== Protein abundance in Methanococcus maripaludis S2 cells grown under phosphate limitation (rows 1–242 of 726) ==

Methanococcus maripaludis is a hydrogenotrophic methanogenic archaeon that can grow on formate as its source of electrons and carbon dioxide, producing methane. Here cells were grown in continuous culture at several growth rates with phosphate, a nutrient needed for building biomass rather than for energy metabolism, as the limiting nutrient. The whole-cell proteome was measured by label-free shotgun mass spectrometry, and all growth rates are pooled in this list.

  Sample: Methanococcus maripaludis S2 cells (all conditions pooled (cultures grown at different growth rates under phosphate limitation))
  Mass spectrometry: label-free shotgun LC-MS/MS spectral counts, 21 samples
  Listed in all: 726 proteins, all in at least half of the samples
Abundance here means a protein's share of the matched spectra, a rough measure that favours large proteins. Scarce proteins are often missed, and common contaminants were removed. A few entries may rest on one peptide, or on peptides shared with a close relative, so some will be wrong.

gene	accession	description	share (%)	detected_in
slp	Q6M088	S-layer protein	7.9	21/21
mer	Q6M159	5,10-methylenetetrahydromethanopterin reductase	1.7	21/21
tuf	Q6LXI1	Elongation factor 1-alpha	1.5	21/21
mcrA	Q6LWZ5	Methyl-coenzyme M reductase subunit alpha	1.4	21/21
mcrB	Q6LWZ9	Methyl-coenzyme M reductase subunit beta	1.4	21/21
mcrG	Q6LWZ6	Methyl-coenzyme M reductase subunit gamma	1.3	21/21
hsp60	Q6LX38	Chaperonin GroEL (Thermosome, HSP60 family)	1.3	21/21
hmd	Q6M0Z1	5,10-methenyltetrahydromethanopterin hydrogenase	1.1	21/21
P1	Q6M0L2	50S ribosomal protein L12	1.1	21/21
atpA	Q6LYE7	A-type ATP synthase subunit A	1	21/21
HMmA	Q6M085	Archaeal histone A	0.98	21/21
mtd	Q6M099	F420-dependent methylenetetrahydromethanopterin dehydrogenase	0.96	21/21
fusA	Q6LXI2	Elongation factor 2	0.95	21/21
hdrA	Q6LZ04	Heterodisulfide reductase subunit A	0.86	21/21
atpB	Q6LYE6	A-type ATP synthase subunit B	0.85	21/21
MMP0961	Q6LYM9	DUF2193 domain-containing protein	0.7	21/21
acd	Q6M0L7	Acetyl-CoA synthetase (ADP-forming), alpha and beta subunits	0.69	21/21
vhcA	Q6LZ06	Coenzyme F420-non-reducing hydrogenase subunit alpha	0.65	21/21
fbp	Q6M0F4	Fructose-1,6-bisphosphate aldolase/phosphatase	0.62	21/21
MMP0176	Q6M0U2	CDC48 cell division cycle protein family member	0.59	21/21
glnA	O59648	Glutamine synthetase	0.55	21/21
mtrH	Q6LWY7	Tetrahydromethanopterin S-methyltransferase subunit H	0.55	21/21
fdhA1	Q6LXQ1	F420-dependent formate dehydrogenase 1 subunit alpha	0.54	21/21
MMP0413	Q6M058	Methyl-accepting chemotaxis protein	0.53	21/21
ppsA	Q6LY97	Phosphoenolpyruvate synthase	0.53	21/21
frcA	Q6LZ09	Coenzyme F420-reducing hydrogenase subunit alpha	0.52	21/21
vhcG	Q6LZ07	Coenzyme F420-non-reducing hydrogenase subunit gamma	0.49	21/21
atpC	Q6LYE9	V-type ATP synthase subunit C	0.46	21/21
fdhB1	Q6LXQ2	F420-dependent formate dehydrogenase 1 subunit beta	0.46	21/21
MMP0346	Q6M0C5	2-hydroxyglutaryl-CoA dehydratase (Component D) related protein	0.46	21/21
mtrA	Q6LWZ0	Tetrahydromethanopterin S-methyltransferase subunit A	0.45	21/21
porA	Q6LX47	Pyruvate oxidoreductase (Synthase) subunit alpha	0.43	21/21
cdhB	Q6LYK8	Acetyl-CoA decarbonylase/synthase complex subunit beta	0.43	21/21
rpl10	Q6M0L1	Large ribosomal subunit protein uL10	0.43	21/21
ilvC	Q6LZH4	Ketol-acid reductoisomerase (NADP(+))	0.42	21/21
rpl3	Q6LX10	Large ribosomal subunit protein uL3	0.42	21/21
cdh	Q6LYL1	Acetyl-CoA decarbonylase/synthase complex subunit gamma	0.41	21/21
atpI	Q6LYF2	V-type ATP synthase subunit I	0.41	21/21
MMP0457	Q6M016	Probable ATP dependent RNA helicase	0.39	21/21
ftsz2	Q6LX52	Cell division protein FtsZ	0.39	21/21
purP	Q6LXH8	5-formaminoimidazole-4-carboxamide-1-(beta)-D-ribofuranosyl 5'-monophosphate synthetase	0.39	21/21
slyD	Q6LZQ2	Peptidyl-prolyl cis-trans isomerase	0.39	21/21
MMP1016	Q6LYH5	CBS domain-containing protein	0.39	21/21
cdhD	Q6LYL0	Acetyl-CoA decarbonylase/synthase complex subunit delta	0.38	21/21
rps3	Q6LXE7	Small ribosomal subunit protein uS3	0.38	21/21
cdhA	Q6LYK6	Acetyl-CoA decarbonylase/synthase complex subunit alpha	0.37	21/21
ftr	Q6LWU5	Formylmethanofuran--tetrahydromethanopterin formyltransferase	0.37	21/21
ftsZ	Q6LXB6	Cell division protein FtsZ	0.37	21/21
MMP1299	Q6LXQ0	Carbonic anhydrase	0.36	21/21
fwdA	Q6LXU8	Tungsten containing formylmethanofuran dehydrogenase, subunit A	0.35	21/21
MMP0658	Q6LZH0	MoaA/nifB/pqqE family	0.34	21/21
MMP1036	Q6LYF5	Band 7 protein:Stomatin	0.33	21/21
hdrB2	Q6LYD8	H(2)/formate:CoB-CoM heterodisulfide,ferredoxin reductase subunit B2	0.33	21/21
rps2	Q6LZG2	Small ribosomal subunit protein uS2	0.33	21/21
mch	Q6LY02	Methenyltetrahydromethanopterin cyclohydrolase	0.33	21/21
acsA	Q6M0X0	Acetyl-CoA synthetase, AMP-forming	0.33	21/21
MMP1169	Q6LY24	SUF system FeS cluster assembly SufBD core domain-containing protein	0.32	21/21
nrdD	Q6M0P2	Anaerobic Ribonucleoside-triphosphate reductase	0.32	21/21
fdhC	Q6LXP8	Formate transporter	0.32	21/21
MMP1134	Q6LY57	Type A flavoprotein	0.31	21/21
rpl4	P60846	Large ribosomal subunit protein uL4	0.31	21/21
flaD	Q6LWN9	Flagella accessory protein D	0.3	21/21
MMP0076	Q6M142	TRAM domain-containing protein	0.3	21/21
fwdC	P0CW43	Tungsten-containing formylmethanofuran dehydrogenase 2 subunit C	0.3	21/21
HMmB	Q6LXK3	Archaeal histone B	0.29	21/21
MMP1637	Q6LWR9	Conserved hypothetical archaeal protein	0.29	21/21
rps7	Q6LXI3	Small ribosomal subunit protein uS7	0.28	21/21
MMP1135	Q6LY56	Flavodoxin:Beta-lactamase-like	0.28	21/21
modA	Q6LYL6	Possible molybdenum ABC transporter, solute-binding protein	0.28	21/21
gltB	Q6M137	Archaeal glutamate synthase	0.28	21/21
proX	Q6LYW9	Putative glycine betaine/L-proline ABC transporter, solute-binding protein	0.28	21/21
MMP1174	Q6LY19	Peroxiredoxin	0.28	20/21
rpl11	P62445	Large ribosomal subunit protein uL11	0.28	21/21
ald	Q6LX40	Alanine dehydrogenase	0.28	19/21
rpoA1	Q6LXI8	DNA-directed RNA polymerase subunit	0.28	21/21
mat	P0CW63	S-adenosylmethionine synthase	0.27	21/21
rpl7ae	P62426	Large ribosomal subunit protein eL8	0.27	21/21
guaB	Q6M0Y5	Inosine-5'-monophosphate dehydrogenase	0.27	21/21
MMP1212	Q6LXY2	Acetyl-CoA C-acetyltransferase	0.26	21/21
MMP1156	Q6LY37	Carboxymuconolactone decarboxylase-like domain-containing protein	0.26	21/21
psmA	Q6M0L9	Proteasome subunit alpha	0.26	21/21
atwA	Q6LZK7	Methyl coenzyme M reductase, component A2	0.26	21/21
rps5	Q6LXD3	Small ribosomal subunit protein uS5	0.26	21/21
rpoB2	Q6LXJ0	DNA-directed RNA polymerase subunit B	0.26	21/21
vhcB	Q6LZ05	Coenzyme F420-non-reducing hydrogenase subunit beta	0.25	21/21
ileS	Q6LX78	Isoleucine--tRNA ligase	0.25	21/21
guaAB	Q6LYU3	GMP synthase [glutamine-hydrolyzing] subunit B	0.25	21/21
MMP0234	Q6M0N6	Protein G-related albumin-binding (GA) module domain-containing protein	0.25	21/21
aspC	Q6M080	Aspartate aminotransferase	0.25	21/21
rps4e	P62428	Small ribosomal subunit protein eS4	0.24	21/21
frcB	Q6LZ12	Coenzyme F420-reducing hydrogenase subunit beta	0.24	21/21
asd	Q6LXG0	Aspartate-semialdehyde dehydrogenase	0.24	21/21
MMP1193	Q6LY00	Uncharacterized protein	0.24	18/21
MMP1116	Q6LY75	Endoglucanase	0.24	21/21
eif2g	Q6LXY6	Translation initiation factor 2 subunit gamma	0.24	21/21
argG	P61527	Argininosuccinate synthase	0.24	21/21
MMP0585	Q6LZN9	Universal stress protein (Usp)	0.24	21/21
dapB	Q6LYR5	4-hydroxy-tetrahydrodipicolinate reductase	0.24	21/21
thrC	Q6M0Y3	Threonine synthase	0.23	21/21
MMP0633	Q6LZJ4	Rubrerythrin	0.23	21/21
MMP1211	Q6LXY3	Hydroxymethylglutaryl-CoA synthase	0.23	21/21
rps8e	P61300	Small ribosomal subunit protein eS8	0.23	21/21
rpoB1	Q6LXI9	DNA-directed RNA polymerase subunit beta	0.23	21/21
hdrC1	Q6LY39	H(2)/formate:CoB-CoM heterodisulfide,ferredoxin reductase subunit C1	0.23	21/21
rpl6	Q6LXD7	Large ribosomal subunit protein uL6	0.23	21/21
hdrC2	Q6LYD7	H(2)/formate:CoB-CoM heterodisulfide,ferredoxin reductase subunit C2	0.22	21/21
dapA	Q6LZP8	4-hydroxy-tetrahydrodipicolinate synthase	0.22	21/21
rps24e	P61193	Small ribosomal subunit protein eS24	0.22	21/21
psmB	Q6LZD4	Proteasome subunit beta	0.22	21/21
ahcY	Q6LYR8	S-inosyl-L-homocysteine hydrolase	0.22	21/21
arsA	Q6M0V5	Putative arsenical pump-driving ATPase	0.22	21/21
MMP1178	Q6LY15	Iron transport Periplasmic binding protein	0.21	20/21
rpl1	Q6M0L0	Large ribosomal subunit protein uL1	0.21	21/21
vhcD	Q6LZ08	Coenzyme F420-non-reducing hydrogenase subunit delta	0.21	21/21
ilvD	Q6M0F3	Dihydroxy-acid dehydratase	0.21	21/21
MMP1634	Q6LWS2	UPF0033 domain-containing protein	0.21	20/21
ilvB	Q6LZH8	Acetolactate synthase	0.21	21/21
frcG	Q6LZ11	Coenzyme F420-reducing hydrogenase subunit gamma	0.21	21/21
hcp	Q6LZA9	Hydroxylamine reductase	0.21	18/21
fwdF	Q6LXV1	Tungsten containing formylmethanofuran dehydrogenase, subunit F	0.21	21/21
dapL	Q6LX26	LL-diaminopimelate aminotransferase	0.21	20/21
pstB	Q6LY93	Phosphate import ATP-binding protein PstB	0.2	11/21
mtrB	Q6LWZ1	Tetrahydromethanopterin S-methyltransferase subunit B	0.2	21/21
rps13	Q6LXN1	Small ribosomal subunit protein uS13	0.2	21/21
hdrB1	Q6LY38	H(2)/formate:CoB-CoM heterodisulfide,ferredoxin reductase subunit B1	0.2	21/21
fwdD	Q6LXU9	Tungsten containing formylmethanofuran dehydrogenase, subunit D	0.2	21/21
rnj	Q6M173	Ribonuclease J	0.2	21/21
pycB	Q6M0D1	Pyruvate carboxylase subunit B	0.2	21/21
pcn	Q6LWJ8	DNA polymerase sliding clamp	0.19	21/21
aroA'	Q6LZE3	2-amino-3,7-dideoxy-D-threo-hept-6-ulosonate synthase	0.19	21/21
purB	Q6LYM0	Adenylosuccinate lyase	0.19	21/21
rpl5	Q6LXE0	Large ribosomal subunit protein uL5	0.19	21/21
MMP1136	Q6LY55	Rubrerythrin	0.19	21/21
rpl18	Q6LXD4	Large ribosomal subunit protein uL18	0.19	21/21
MMP0040	Q6M177	Type II secretion system protein putative subunit 1	0.19	21/21
eif5a	Q6LYN8	Translation initiation factor 5A	0.19	21/21
adkA	Q6LYG0	Adenylate kinase	0.19	21/21
MMP1260	Q6LXT7	Conserved hypothetical Archael protein	0.19	21/21
MMP0281	Q6M0I9	Hypothetical nucleotide binding protein	0.19	21/21
leuC	Q6LY44	3-isopropylmalate dehydratase large subunit	0.18	21/21
lon	Q6LY07	Eukaryotic thiol (Cysteine) protease, active site:ATP/GTP-binding site motif A (P-loop):Sigma-54 factor interaction domain:Pu	0.18	21/21
porB	Q6LX48	Pyruvate oxidoreductase (Synthase) subunit beta	0.18	21/21
rps3ae	Q6LZG0	Small ribosomal subunit protein eS1	0.18	21/21
radA	P0CW59	DNA repair and recombination protein RadA	0.18	21/21
nusA	Q6LXI5	Probable transcription termination protein NusA	0.18	21/21
tal	Q6LXP1	Probable transaldolase	0.17	21/21
MMP1047	Q6LYE4	DUF22 domain-containing protein	0.17	21/21
rpl18e	Q6LXM7	Large ribosomal subunit protein eL18	0.17	21/21
aroB'	Q6M1B0	3-dehydroquinate synthase	0.17	21/21
cheA	Q6LYR1	Chemotaxis protein CheA	0.17	20/21
rps19	Q6LX07	Small ribosomal subunit protein uS19	0.17	21/21
serS	O30520	Type-2 serine--tRNA ligase	0.17	21/21
tbp	Q6M0L3	TATA-box-binding protein	0.17	21/21
lysA	Q6LXZ3	Diaminopimelate decarboxylase	0.17	21/21
atpD	Q6LYE5	A-type ATP synthase subunit D	0.17	21/21
MMP0979	Q6LYL2	Conserved archaeal protein	0.17	21/21
rpl2	Q6LX08	Large ribosomal subunit protein uL2	0.17	21/21
tfb	Q6M176	Transcription initiation factor IIB	0.17	21/21
apgM	Q6LXB3	2,3-bisphosphoglycerate-independent phosphoglycerate mutase	0.17	21/21
serA	Q6LWW6	D-3-phosphoglycerate dehydrogenase	0.17	21/21
pan	Q6LWR0	Proteasome-activating nucleotidase	0.17	21/21
leuB	Q6LZT4	3-isopropylmalate dehydrogenase	0.16	21/21
MMP0542	Q6LZT1	Phosphoserine phosphatase	0.16	21/21
gap	Q6M0E6	Glyceraldehyde-3-phosphate dehydrogenase	0.16	21/21
rpoD	Q6LXM8	DNA-directed RNA polymerase, subunit D	0.16	21/21
glnB	Q6M151	Nitrogen regulatory protein P-II	0.16	21/21
aspS	Q6LWU0	Aspartate--tRNA(Asp/Asn) ligase	0.16	20/21
MMP1168	Q6LY25	ABC transporter ATP-binding protein	0.16	21/21
rps10	Q6LXI0	Small ribosomal subunit protein uS10	0.16	21/21
cbiX	P61819	Sirohydrochlorin cobaltochelatase	0.16	21/21
MMP0167	Q6M0V1	ABC transporter ATP binding protein family member	0.16	21/21
MMP1188	Q6LY05	UPF0147 protein MMP1188	0.16	21/21
MMP1100	Q6LY91	Putative transricptional regulator	0.16	17/21
MMP0344	Q6M0C7	Conserved hypothetical archaeal protein	0.16	21/21
pdxS	Q6M115	Pyridoxal 5'-phosphate synthase subunit PdxS	0.16	21/21
rpl30	Q6LXD2	Large ribosomal subunit protein uL30	0.16	21/21
MMP1159	Q6LY34	Ferritin	0.16	18/21
argS	Q6LYG5	Arginine--tRNA ligase	0.16	21/21
MMP0629	Q6LZJ8	Conserved hypothetical archaeal protein	0.15	21/21
atpE	Q6LYF0	A-type ATP synthase subunit E	0.15	21/21
carB	Q6LYH8	Carbamoyl-phosphate synthase large chain	0.15	21/21
rps19e	Q6M0W2	30S ribosomal protein S19e	0.15	21/21
purL	Q6M0T9	Phosphoribosylformylglycinamidine synthase subunit PurL	0.15	20/21
MMP1213	Q6LXY1	Transcriptional regulator	0.15	21/21
rfcS	Q6M044	Replication factor C small subunit	0.15	21/21
valS	Q6LZP0	Valine--tRNA ligase	0.15	21/21
purM	Q6LXU3	Phosphoribosylformylglycinamidine cyclo-ligase	0.15	21/21
rps4	Q6LXN0	Small ribosomal subunit protein uS4	0.15	21/21
eno	Q6M075	Enolase	0.14	21/21
MMP0638	Q6LZI9	Proteinase inhibitor I42 chagasin domain-containing protein	0.14	21/21
mtaA	Q6LY43	Uroporphyrinogen decarboxylase (URO-D)	0.14	21/21
MMP1302	Q6LXP7	Selenium-binding protein	0.14	21/21
rps17	Q6LXE4	Small ribosomal subunit protein uS17	0.14	21/21
cimA	Q6LYH3	Putative (R)-citramalate synthase CimA	0.14	20/21
MMP0908	Q6LYT0	CBS domain	0.14	21/21
alaS	P61710	Alanine--tRNA ligase	0.14	21/21
MMP1712	Q6LWJ7	Transcriptional regulator, LysR Family Member	0.14	21/21
rpl10e	Q6LXR0	Large ribosomal subunit protein uL16	0.14	21/21
thrS	Q6M057	Threonine--tRNA ligase	0.14	21/21
MMP1424	Q6LXC8	Oligosaccharyl transferase, STT3 subunit	0.13	21/21
flpA	Q6M0Z3	Conserved archaeal fibrillarin homolog	0.13	21/21
dnaG	Q6LXR3	DNA primase DnaG	0.13	21/21
rpa	Q6LYF9	Replication protein A	0.13	20/21
MMP0369	Q6M0A2	Methanogen extracellular protein (TIGR04279 family)	0.13	21/21
purC	Q6LZT3	Phosphoribosylaminoimidazole-succinocarboxamide synthase	0.13	21/21
flaE	Q6LWN8	Flagella accessory protein E	0.13	20/21
nac	Q6M0I0	Nascent polypeptide-associated complex protein	0.13	21/21
MMP0083	Q6M135	Conserved archaeal protein	0.13	21/21
MMP1406	Q6LXE5	Protein translation factor SUI1 homolog	0.13	21/21
porC	Q6LX45	Pyruvate oxidoreductase (Synthase) subunit gamma	0.13	21/21
MMP1218	Q6LXX7	Ornithine cyclodeaminase	0.13	21/21
MMP0623	Q6LZK4	TIGR00266 family protein	0.13	21/21
MMP0704	Q6LZC5	Iron-sulfur cluster carrier protein	0.13	21/21
purT	Q6M0Z5	Formate-dependent phosphoribosylglycinamide formyltransferase	0.13	21/21
MMP0373	Q6M098	Uncharacterized protein	0.13	21/21
MMP0080	Q6M138	Glutamate synthase large subunit archaeal subunit 1	0.13	21/21
rps8	Q6LXD8	Small ribosomal subunit protein uS8	0.13	21/21
ribH	P61730	6,7-dimethyl-8-ribityllumazine synthase	0.12	20/21
rpo1C	Q6LXI7	DNA-directed RNA polymerase subunit Rpo1C	0.12	21/21
ehaO	Q6LX90	Energy conserving hydrogenase A large subunit	0.12	21/21
MMP0052	Q6M165	CBS domain-containing protein	0.12	20/21
MMP1050	Q6LYE1	NYN domain-containing protein	0.12	21/21
rps11	Q6LXM9	Small ribosomal subunit protein uS11	0.12	21/21
MMP0082	Q6M136	Glutamate synthase large subunit archaeal subunit 3	0.12	21/21
MMP1251	Q6LXU6	CBS domain-containing protein	0.12	21/21
MMP1177	Q6LY16	Putative iron transport system substrate-binding protein, C-term half	0.12	20/21
purA	Q6LXC0	Adenylosuccinate synthetase	0.12	20/21
aIF2	Q6LWK2	Translation initiation factor aIF-2, subunit alpha	0.12	21/21
rpl15	Q6LXD1	Large ribosomal subunit protein uL15	0.12	21/21
MMP1533	Q6LX20	Conserved hypothetical Archael protein	0.12	21/21
dapF	Q6LYS1	Diaminopimelate epimerase	0.12	21/21
leuA	Q6LYC8	2-isopropylmalate synthase	0.12	21/21
rpl19e	Q6LXD5	50S ribosomal protein L19e	0.12	21/21
argC	Q6M102	N-acetyl-gamma-glutamyl-phosphate reductase	0.12	21/21
MMP1314	Q6LXN5	Phosphoesterase, RecJ-like:RNA binding S1:OB-fold nucleic acid binding domain Related protein	0.12	21/21
MMP1223	Q6LXX3	Conserved hypothetical archaeal protein	0.12	21/21
MMP0965	Q6LYM5	Formylmethanofuran dehydrogenase subunit E related protein	0.12	21/21
MMP1167	Q6LY26	Flavoprotein related protein	0.12	20/21
pfdA	Q6LX82	Prefoldin subunit alpha	0.12	21/21
rps12	Q6LXI4	Small ribosomal subunit protein uS12	0.11	21/21
MMP0596	Q6LZM8	RNA 2'-O-methyl modification protein (NOP5/NOP56)	0.11	21/21
MMP1015	Q6LYH6	Transcription factor CBF/NF-Y/archaeal histone:Histone-fold/TFIID-TAF/NF-Y domain	0.11	21/21

The S-layer protein, the archaeal cell-surface coat, leads the list by a wide margin. Next come enzymes of the methanogenesis pathway: methylenetetrahydromethanopterin reductase, the three subunits of methyl-coenzyme M reductase, methenyltetrahydromethanopterin hydrogenase and F420-dependent methylenetetrahydromethanopterin dehydrogenase. Translation elongation factors, the thermosome chaperonin, the A-type ATP synthase and archaeal histone A are also near the top.